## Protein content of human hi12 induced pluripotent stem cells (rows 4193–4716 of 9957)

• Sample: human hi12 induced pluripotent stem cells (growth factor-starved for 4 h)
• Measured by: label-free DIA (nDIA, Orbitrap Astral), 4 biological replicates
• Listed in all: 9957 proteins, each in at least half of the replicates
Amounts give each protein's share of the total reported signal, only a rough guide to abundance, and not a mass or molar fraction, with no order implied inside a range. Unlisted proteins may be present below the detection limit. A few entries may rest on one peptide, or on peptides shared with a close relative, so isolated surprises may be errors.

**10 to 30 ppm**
AAK1; AAR2; ABCC5; ABLIM1; ACADS; ACSS2; ADAM17; ADO; AFG2B; AK5; AKAP8; AKAP9; ALDH1L1; ALG11; ALG3; ALKBH4; AMPH; ANAPC10; ANAPC2; ANKMY2.
ANO6; AP1S1; APOBEC3F; APOL2; ARFGAP3; ARFGEF2; ARHGAP12; ARHGEF16; ARHGEF18; ARHGEF40; ARL6IP1; ARMC9; ARR3; ARRB2; ARVCF; ASF1B; ASMTL; ASPH; ATG16L1; AURKA.
AURKB; B4GALT1; BAG4; BAG5; BCL2L12; BET1; BICD2; BNIP3L; BOD1; BRD2; BUD13; C11orf68; C17orf75; C1GALT1C1; C1orf198; C1orf52; C2orf49; C3orf38; C5orf22; C9orf78.
CADM1; CAMKV; CAMSAP1; CAND2; CAPN6; CARS2; CASP7; CASTOR2; CBX2; CC2D1A; CC2D1B; CCDC117; CCDC88C; CCDC97; CCN2; CD200; CD81; CDC42EP4; CDC7; CDCA5.
CDCP1; CDKN2AIPNL; CDYL; CELF2; CEP250; CEP44; CEPT1; CETN2; CFAP298; CFL2; CHCHD5; CHCHD7; CHD2; CHM; CHSY1; CHURC1; CLIP1; CLN6; CNOT4; CNOT6.
COG1; COG2; COG3; COG7; COL12A1; COL4A2; COPRS; CORO7; CRLF3; CRYBG1; CTNNBIP1; CUX1; CXorf38; CYP20A1; DAGLB; DAPK3; DDX19B; DENND10; DERPC; DGCR8.
DGKA; DHODH; DHTKD1; DIAPH3; DIS3L2; DLGAP4; DMAC2; DMAC2L; DNAAF2; DNAJC13; DOCK6; DPCD; DSCC1; DUS3L; ECT2; EEF1AKMT2; EHD2; EIF4E2; ELAC1; ELMO2.
EP300; EPB41L5; EPHB4; ERGIC2; ERI3; ERLEC1; EXOC6; EXTL3; FADS1; FAM118B; FAM241B; FAM83D; FBLIM1; FBXO30; FCHO2; FER1L4; FGF2; FLYWCH2; FN3K; FRYL.
FSD1; FZD7; GABPA; GAK; GATD1; GCC2; GDAP2; GGA3; GID8; GK; GMNN; GNG10; GNG7; GNPDA2; GOLGA3; GOLGA4; GOLM2; GORASP1; GPATCH8; GRB7.
GRHL2; GSDME; GSN; GSTCD; GSTK1; GSTM5; HAUS5; HAX1; HDAC3; HDAC7; HDHD3; HELZ; HOOK3; HPCAL1; HRAS; HSD17B11; IDH3G; IKBKB; INF2; INSR.
INTS4; ISCA1; ITGA5; ITM2B; IVNS1ABP; JAGN1; JMJD6; KANK2; KAT7; KATNA1; KCTD15; KDELR1; KDELR2; KIAA0319L; KIAA1143; KIAA1191; KIDINS220; KIF14; KIF3A; KMT2A.
KMT2B; KSR1; KYAT1; LAGE3; LGMN; LIMD1; LIMD2; LTN1; LYRM4; MAEA; MAGOH; MAN1B1; MAP2; MAP2K4; MAP3K20; MAP3K7; MAP7; MARK1; MCM3AP; MECR.
MED10; MED12; MED13L; MED14; MED16; MED30; MED4; METTL14; MGAT1; MIA2; MICU1; MOB2; MOCS2; MPHOSPH6; MPRIP; MPZL1; MRPS11; MT-ATP8; MT-ND4; MTARC2.
MTG1; MTIF2; MTM1; MYO5A; MYO7A; MYO9B; NAA16; NAA35; NBAS; NCAPD3; NCOR2; NECAP1; NEDD4; NGLY1; NHSL3; NIBAN1; NMRAL1; NOA1; NOCT; NOP10.
NOTCH2; NSMCE3; NSUN4; NT5C3A; NT5DC3; NUB1; NUDT11; NVL; OCLN; OCRL; OS9; OTUD4; OTULINL; OXNAD1; PANK1; PANK4; PARD6G; PARP4; PCBD1; PCDH1.
PCYOX1L; PDCD2; PDE6D; PDF; PDRG1; PEX11B; PEX5; PFKFB4; PHF8; PHLDB1; PHRF1; PIAS2; PICK1; PIKFYVE; PIP4K2A; PIP4K2B; PIP5K1A; PKNOX2; PLEKHG3; PLEKHM2.
PMS2; POLG; POLR3B; PPL; PPP1R3D; PPP1R9A; PPP2CB; PPP2R5A; PRAG1; PRCC; PRKAB1; PRKCD; PRKD1; PRMT7; PROCR; PROSER2; PRTFDC1; PTER; PTPN2; PTPRZ1.
PTTG1IP; PURB; PYGO2; RAB39B; RAB4A; RAB4B; RABEP2; RABGEF1; RANBP6; RANBP9; RAPH1; RARS2; RBKS; RBM33; RBM47; RBMXL1; RCC1L; RCOR2; RETREG3; RETSAT.
RFT1; RIC8B; RNASEH2C; RNF185; RNF25; RPL37A; RPP14; RPP25L; RPP40; RRAGB; RRAGD; RRP7A; RSRC2; RTL8A; RXRA; SAC3D1; SAMD1; SELENOF; SELENOI; SELENON.
SEPTIN8; SERF2; SETD2; SETDB1; SETX; SFRP2; SFT2D2; SH3BP1; SH3KBP1; SHANK2; SHARPIN; SHPRH; SHROOM3; SIPA1L1; SIPA1L3; SKP2; SLAIN2; SLC12A4; SLC12A9; SLC16A3.
SLC22A17; SLC25A17; SLC25A19; SLC25A20; SLC25A29; SLC27A3; SLC33A1; SLC35F6; SLC44A1; SLC52A2; SLC6A6; SLC7A8; SLC9A8; SLF1; SMAD2; SMAD3; SMAD4; SMC6; SMPDL3B; SMURF1.
SNCB; SNUPN; SNX18; SNX29; SNX7; SNX8; SORBS2; SOWAHC; SOX2; SPAG1; SPECC1; SPG21; SRA1; STAT2; STAT5B; STIM1; STX10; STX3; STXBP4; SUGP2.
SULT1A1; SUMF1; SYF2; SYT1; TAF6; TAMM41; TAPBP; TBPL1; TCF20; TENM3; TERF2IP; TEX264; TFDP1; TGFB1I1; TMEM106B; TMEM131; TMEM14C; TMEM179B; TMEM209; TMEM230.
TMX4; TOM1; TOM1L1; TOP3B; TOR1A; TOR4A; TOX4; TPBG; TRABD; TRAF6; TRAPPC8; TRIM2; TRIM26; TRIM65; TSC2; TSPAN3; TSPYL1; TSR3; TSTD1; TTC38.
TUT1; TWSG1; TYW5; UBE2G2; UBE2L6; UBE2Q2; UBL5; UBL7; UBR1; UBXN6; UTF1; UTP14C; VANGL2; VIRMA; VPS13A; VPS13C; VPS33B; VPS51; VRK2; VTI1A.
WAPL; WASHC2A; WASHC4; WRNIP1; XIAP; XRN1; XXYLT1; YIPF4; YIPF6; YTHDF1; ZC3HC1; ZDHHC20; ZFPL1; ZIC5; ZMIZ2; ZMYM3; ZMYM4; ZNF280C; ZNF318; ZNF462.
ZNF687; ZNF706; ZNG1A; ZSCAN10.